Bordetella pertussis Dodecin domain-containing protein (BP1565)

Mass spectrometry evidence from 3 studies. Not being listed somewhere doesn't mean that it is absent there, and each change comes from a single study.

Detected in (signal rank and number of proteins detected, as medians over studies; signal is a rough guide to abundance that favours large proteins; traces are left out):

* cultured cells; no. 680 of 1500 (3 studies, 190 to 830)

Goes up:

* Bordetella pertussis Tohama I cells grown in Stainer-Scholte medium; 50 mM MgSO4 modulating conditions vs non-modulating conditions, in wild type: 3.9-fold (n=5)

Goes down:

* Bordetella pertussis Tohama I cultured in Steiner-Scholte medium; iron-depleted vs iron-replete medium, wild type: quantified only in WT iron-replete (n=4)
* Bordetella pertussis Tohama I cultured in Steiner-Scholte medium; iron-depleted vs iron-replete medium, hfq mutant: quantified only in hfq mutant iron-replete (n=4)